Staphylococcus aureus SAUSA300_2587 Accessory secretory protein Asp1 [A0A0H2XK29]

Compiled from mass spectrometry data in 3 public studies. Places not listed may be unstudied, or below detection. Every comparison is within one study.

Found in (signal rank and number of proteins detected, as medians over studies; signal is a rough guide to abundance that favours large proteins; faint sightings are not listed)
* cultured cells  rank 1200 of 1900 (1 study)

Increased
* cefazolin (16 µg/mL) vs untreated, in Staphylococcus aureus USA300 JE2 cultures in BHI broth: 2.8-fold (n=3)

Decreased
* 500 µM 2,2-dipyridyl (6 h) vs untreated, in Staphylococcus aureus USA300 LAC wild-type cells grown in TSB: 1.7-fold (n=3)
* 16 h vs 3 h of growth, in cells of Staphylococcus aureus USA300 LAC grown in TSB: 1.6-fold (n=4)